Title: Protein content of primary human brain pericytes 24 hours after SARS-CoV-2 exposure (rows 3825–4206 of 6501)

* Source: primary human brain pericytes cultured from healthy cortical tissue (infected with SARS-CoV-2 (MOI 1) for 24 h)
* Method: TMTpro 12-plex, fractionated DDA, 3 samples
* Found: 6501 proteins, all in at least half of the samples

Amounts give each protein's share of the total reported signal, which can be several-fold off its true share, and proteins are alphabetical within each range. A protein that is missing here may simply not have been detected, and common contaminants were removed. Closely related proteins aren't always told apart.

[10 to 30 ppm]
* ABCA6
* ACACB
* ACAD11
* ACOT8
* ACTR1B
* AFG2A
* AGO1
* AKAP11
* ANAPC2
* ANAPC5
* ANK3
* ANKS1A
* ANTXR2
* AP1S1
* APIP
* APPL2
* ARHGEF40
* ARMC1
* ARMC8
* ARMH3
* ARPP19
* ASAP2
* ASF1A
* ATF1
* ATF7IP
* ATP6AP2
* ATP7A
* AXL
* BCKDHB
* BCL9L
* BCR
* BPHL
* BRD7
* BRI3BP
* C11orf54
* C1D
* C1GALT1
* C4orf33
* C8orf33
* C8orf82
* CAP2
* CAPN5
* CCDC59
* CCDC9
* CCDC9B
* CCM2
* CCNB1
* CCNT1
* CCNYL1
* CDC16
* CDC42EP1
* CDK4
* CDK5RAP2
* CDK9
* CENPC
* CENPF
* CEP250
* CFB
* CHCHD1
* CHD1
* CHMP7
* CHUK
* CIAO2B
* CIR1
* CLCN3
* CLSTN1
* CNRIP1
* COG8
* COIL
* COL3A1
* COL5A2
* COPS7B
* COPS8
* COX15
* CPNE7
* CSF1
* CTDP1
* CUTA
* CUTC
* CXXC1
* CYP4X1
* DCAF6
* DCAF7
* DCUN1D5
* DDX19A
* DDX3Y
* DERL1
* DES
* DHX37
* DIMT1
* DMAC2L
* DNAJB2
* DPAGT1
* DPH5
* DR1
* EFNB1
* EFR3A
* EIF1AD
* EIF2D
* EIPR1
* ELMOD2
* EPHA2
* EPHA4
* ERCC2
* ETV6
* EXOSC5
* EXOSC9
* EXT2
* FADD
* FADS1
* FAM111A
* FAM120C
* FAM20B
* FAM234A
* FANCM
* FASTKD5
* FBXO7
* FGF2
* FHIP2A
* FLVCR2
* FLYWCH2
* FMNL1
* FN3KRP
* FOXO3
* FPR1
* FRYL
* FUCA1
* FYTTD1
* GALNT5
* GALT
* GATD1
* GCA
* GCDH
* GJA1
* GNAI1
* GNB2
* GORASP1
* GSDMD
* GSK3B
* GSTM2
* GSTT1
* GTF3C5
* GUF1
* HDAC6
* HEATR3
* HERC5
* HGH1
* HIF1AN
* HLA-E
* ICMT
* IFNGR1
* IKBKB
* IMP3
* IMPACT
* IMPDH1
* INTS10
* INTS12
* INTS5
* IPO11
* ITGA11
* ITPR2
* ITPRIP
* KIAA1671
* KIF11
* KIF13A
* KIF20A
* KLC4
* LAMTOR5
* LIG1
* LPAR1
* LRRC8A
* LRRC8D
* LTV1
* MAN1A2
* MANEA
* MAP3K7
* MAPRE2
* MAX
* METTL14
* METTL26
* MICALL2
* MICU2
* MIDEAS
* MOCOS
* MPC1
* MRPL10
* MRPL20
* MRPL34
* MRPS24
* MSLN
* MSRB3
* MTFR1L
* MTPAP
* MYD88
* MYLK
* NAGPA
* NARS2
* NCAPG
* NCKIPSD
* NDC1
* NDUFAF1
* NDUFAF3
* NEGR1
* NF1
* NHLRC3
* NME4
* NOA1
* NOMO1
* NRBF2
* NRP2
* NSMCE2
* OXSM
* PALS1
* PARD3
* PCDHGC3
* PCID2
* PDCL
* PDRG1
* PECR
* PEDS1
* PFDN6
* PHF3
* PHKA1
* PHKB
* PHLDA1
* PHLDB2
* PIGO
* PIP4K2A
* PIP4K2B
* PLEKHA2
* PLXNA1
* PNPLA8
* PNPO
* POLE3
* POLR1B
* POLR1E
* POLR1F
* POLR3B
* POMGNT2
* POMP
* POP7
* PPAN
* PPP2R5A
* PRPF38A
* PTPRM
* PUS7
* PYCR3
* Q6ZSR9 Uncharacterized protein FLJ45252
* QRSL1
* QSOX1
* RAB4B
* RABGEF1
* RABIF
* RALGAPB
* RANBP6
* RAP1A
* RAP2B
* RB1
* RBFA
* RBM5
* RBPJ
* RHBDF1
* RIN1
* RNASEH2B
* RNASEH2C
* RNF113A
* RNF181
* RPA3
* RPL7L1
* RPP25L
* RPP30
* RPS4Y1
* RPS6KA1
* RPS6KA4
* RRP7A
* RRP8
* RSL24D1
* RTL8C
* RTN4IP1
* SAMD4B
* SCAF4
* SCD
* SCLY
* SEMA4B
* SETD1A
* SFSWAP
* SHOC2
* SIRT3
* SLC12A9
* SLC2A1
* SLC52A2
* SLC6A6
* SMAP1
* SMAP2
* SMIM12
* SMIM20
* SMPD1
* SMPD4
* SMYD5
* SNCG
* SNUPN
* SNX18
* SP110
* SP3
* SPAST
* SPG7
* SPRYD7
* SPTLC2
* SRBD1
* SRGAP1
* SRPK2
* STARD13
* STARD3NL
* STK11IP
* STK38
* STRN4
* STXBP2
* SUMF1
* SURF4
* SURF6
* TANC1
* TAOK1
* TAOK3
* TBC1D30
* TBK1
* TEX10
* TEX2
* TFB2M
* TFE3
* TGFB1I1
* TGFBRAP1
* THADA
* THEM6
* THNSL1
* THUMPD3
* TIMM29
* TMCO3
* TMED1
* TMEM167A
* TMEM59
* TMEM70
* TNFRSF1A
* TRAPPC5
* TRIM22
* TRIM32
* TRMT2A
* TSPAN4
* TTC17
* TUBA1A
* UBAC2
* UBE2E1
* UBE2G2
* UBR1
* UHRF2
* USP11
* USP19
* USP4
* USP8
* UTP25
* UTP6
* VAV2
* VEZT
* VMP1
* VPS26B
* VPS51
* VPS8
* WASHC2C
* WDR4
* WDR6
* WDR7
* WDR81
* WDR91
* XPO4
* XPO5
* ZBED3
* ZC3H7B
* ZCCHC24
* ZDHHC5
* ZGPAT
* ZHX3
* ZMYM4
* ZNF318